## C5 Complement C5, Felis catus

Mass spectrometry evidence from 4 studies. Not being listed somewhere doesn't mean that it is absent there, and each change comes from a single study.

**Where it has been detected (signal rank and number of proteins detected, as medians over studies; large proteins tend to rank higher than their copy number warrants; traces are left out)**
  blood serum [#34 of 860 (2 studies, 19 to 48)]
  renal medulla [#620 of 2400 (1 study)]
  connective tissue [#600 of 1800 (1 study)]
  renal cortex [#1200 of 2600 (1 study)]